**Rasal1 – RasGAP-activating-like protein 1, Mus musculus [Q9Z268]**

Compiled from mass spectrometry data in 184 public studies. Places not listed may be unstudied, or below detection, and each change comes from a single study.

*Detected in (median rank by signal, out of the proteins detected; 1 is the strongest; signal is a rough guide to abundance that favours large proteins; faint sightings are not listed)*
prefrontal cortex [#420 of 5600 (4 studies, 320 to 530)]
corpus callosum [#610 of 5100 (2 studies, 540 to 680)]
thalamus [#650 of 5200 (2 studies, 430 to 870)]
hippocampal CA pyramidal cell layer [#570 of 3800 (1 study)]
hippocampus [#720 of 4200 (45 studies, middle half 570 to 1000)]
brain [#800 of 4400 (46 studies, middle half 560 to 1500)]
frontal cortex [#950 of 5400 (2 studies, 770 to 1100)]
cerebral cortex [#900 of 4800 (14 studies, middle half 600 to 1300)]
striatum [#960 of 5100 (9 studies, middle half 680 to 1000)]
hypothalamus [#950 of 5000 (8 studies, middle half 820 to 1100)]
dentate gyrus [#930 of 3800 (2 studies, 860 to 1000)]
medial prefrontal cortex [#740 of 2400 (1 study)]
cultured hippocampal neurons [#1000 of 4400 (1 study)]
dentate gyrus granule cell layer [#1100 of 3700 (1 study)]
cortex [#1100 of 3400 (4 studies, 590 to 1600)]
motor cortex [#1000 of 2100 (1 study)]
nucleus accumbens [#980 of 1900 (3 studies, 720 to 1000)]
forebrain [#1700 of 4700 (2 studies, 1200 to 2100)]
midbrain [#1700 of 5100 (1 study)]
olfactory bulb [#1800 of 5200 (2 studies, 1300 to 2400)]
brain endothelial cells [#2200 of 7200 (1 study)]
primary neurons [#2500 of 9200 (1 study)]
hippocampal neurons [#2300 of 7300 (2 studies, 1900 to 2700)]
naive CD4+ T cells [#1900 of 4500 (1 study)]
microglia [#2400 of 6300 (3 studies, 2000 to 3100)]
marginal zone B cells [#2200 of 4900 (1 study)]
splenic marginal zone B cells [#2200 of 4900 (1 study)]
mixed forebrain culture [#1800 of 3300 (1 study)]
cortical neurons [#2400 of 5900 (2 studies, 940 to 3900)]
B cells [#2700 of 7000 (2 studies, 1300 to 4200)]
activated CD4+ T cells [#2400 of 4600 (2 studies, 1900 to 3000)]
immortalized bone marrow-derived macrophages [#2500 of 4400 (1 study)]
forebrain excitatory neurons [#2600 of 4700 (1 study)]
hippocampal graft (Homo sapiens with Mus musculus) [#3500 of 7600 (1 study)]
CD4+ T cells [#3800 of 7200 (2 studies, 3600 to 4000)]
IMG microglial cells [#4200 of 8300 (1 study)]
CD8+ T cells [#4200 of 6800 (2 studies, 4000 to 4500)]
astrocytes [#4000 of 6100 (1 study)]
MIN6 cells [#5100 of 8300 (1 study)]
BV-2 cells [#4700 of 7100 (2 studies, 4000 to 5400)]
spinal cord [#4800 of 6900 (1 study)]
testis [#5700 of 8400 (1 study)]

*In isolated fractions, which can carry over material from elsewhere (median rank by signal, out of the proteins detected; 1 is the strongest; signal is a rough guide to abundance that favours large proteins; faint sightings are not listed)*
cerebral cortex, synaptoneurosomes [#500 of 8600 (1 study)]
striatum, synaptosomes [#590 of 7800 (1 study)]
brain, synaptic vesicles [#440 of 3100 (1 study)]
hippocampus, FACS-sorted mossy fiber synaptosomes [#400 of 2400 (1 study)]
brain, synaptoneurosomes [#610 of 4300 (1 study)]
hippocampus, cytosol [#840 of 7800 (1 study)]
brain, membranes [#610 of 3900 (3 studies, 550 to 860)]
cerebral cortex, synaptosomes [#790 of 6400 (2 studies, 480 to 1100)]
hippocampus, synaptosomes [#770 of 4900 (4 studies, 400 to 1100)]
cerebral cortex, cytosol [#1000 of 8200 (1 study)]
brain and spinal cord, myelin [#770 of 4400 (1 study)]
striatum synaptosomes, synaptosomes [#640 of 2500 (1 study)]
hippocampus, P2 membrane fraction [#720 of 2900 (1 study)]
synaptosomes [#770 of 3000 (1 study)]
brain, mitochondria [#870 of 3100 (1 study)]
cortical neuron neurites, neurites [#1100 of 4500 (1 study)]

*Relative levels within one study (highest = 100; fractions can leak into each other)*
brain 100, kidney 21, liver 12
cerebral cortex 100, hippocampus 93, cerebellum 12
brain 100, kidney 22, liver 20
brain 100
hippocampus 100, frontal cortex 83, striatum 75, septum 74, down to cerebellum 6

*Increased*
LPS + IL-4 stimulation vs naive [primary B cells from mouse lymph nodes, activated in culture]: 2-fold (n=3)
activated vs naive [primary B cells from mouse lymph nodes]: 3-fold (n=3)
anti-CD40 (40 h) vs naive [B cells purified from lymph nodes of adult C57BL/6 mice]: 1.8-fold (n=3)
anti-IgM (40 h) vs naive [B cells purified from lymph nodes of adult C57BL/6 mice]: 3.1-fold (n=3)
anti-IgM + anti-CD40 (40 h) vs naive [B cells purified from lymph nodes of adult C57BL/6 mice]: 2.1-fold (n=3)
anti-IgM + anti-CD40 + IL-4 (40 h) vs naive [B cells purified from lymph nodes of adult C57BL/6 mice]: 1.7-fold (n=3)
anti-IgM + IL-4 (40 h) vs naive [B cells purified from lymph nodes of adult C57BL/6 mice]: 2.5-fold (n=3)
4 weeks vs 1 week of age [brain of C57BL/6J mice]: 2.9-fold (n=9)
Hpb infection (day 14) vs naive, in mast cell ST2 cKO mice [duodenum of adult MCPT5Cre x ST2f/f mast cell ST2 conditional knockout mice]: quantified only in cKO infected (n=4)
transfected Kdo2-lipid A (1 ng/mL, 24 h) vs untreated [immortalized bone-marrow-derived macrophages from mice]: 1.5-fold (n=3)
Pam3CSK4 priming then transfected lipid IVa vs untreated [immortalized bone-marrow-derived macrophages from mice]: 1.6-fold (n=3)
hepatocyte Tsc1 knockout with RagA GTP vs wild type [livers of adult female mice after 24 h fasting]: 3-fold (n=4)
4 weeks vs 1 week of age [spleen of C57BL/6J mice]: quantified only in 4 weeks (n=10)

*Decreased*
TLR9 ligand added vs none, in wild-type B cells stimulated with anti-IgM and anti-CD40 [splenic CD23+ B cells from mice, purified and stimulated in vitro]: 1.3-fold (n=4)
methyl beta-cyclodextrin (24 h) vs vehicle [membrane fraction of bone marrow cells from INR leukemic mice cultured ex vivo]: 2.2-fold (n=3)
CD3/CD28 stimulation for 48 h vs not stimulated, Foxk1 knockout [CD8+ T cells from wild-type mice]: 1.7-fold (n=4)
LPS vs untreated, in ROSA control knockout cells [RAW264.7-Dox-Cas9 mouse macrophage cells with Cas9 induced by doxycycline]: 2.2-fold (n=3)
zygotene vs leptotene spermatocytes [sorted male germ cells from mouse testis]: quantified only in Leptotene (n=3)

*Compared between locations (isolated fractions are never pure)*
brain capillary fraction vs whole brain lysate [Mus musculus]: quantified only in whole brain (n=4)
isolated brain endothelial cells vs full brain tissue [Mus musculus]: 66-fold lower (n=4)
cerebellum vs frontal cortex [Mus musculus]: 15-fold lower (n=8)
dentate gyrus granule cells vs CA pyramidal cells [Mus musculus]: 2-fold lower (n=2)
kidney vs brain [Mus musculus]: 4.9-fold lower (n=2)
kidney vs brain [Mus musculus]: 4.7-fold lower (n=2)
liver vs brain [Mus musculus]: 8.7-fold lower (n=2)
liver vs brain [Mus musculus]: 5.1-fold lower (n=2)

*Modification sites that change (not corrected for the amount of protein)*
S194 phosphorylation (Q9Z268): pilocarpine-induced status epilepticus vs mock treatment, both 4 h after, diazepam given to both [hippocampus of adult male C57BL/6N mice]: 2.1-fold higher (n=4)
S194 phosphorylation (Q9Z268): pilocarpine-induced status epilepticus vs mock treatment, both 24 h after, diazepam given to both [hippocampus of adult male C57BL/6N mice]: 2-fold higher (n=4)
S392 phosphorylation (Q9Z268): JAK2 V617F vs wild-type JAK2, both untreated [mouse Ba/F3 pro-B cells expressing JAK2]: quantified only in V617F untreated (n=4)
S749 phosphorylation (Q9Z268): high KCl (56 mM, 5 min) vs low KCl (5.6 mM, 5 min) [cultured hippocampal neurons from mouse embryos (DIV21)]: 1.9-fold higher (n=4)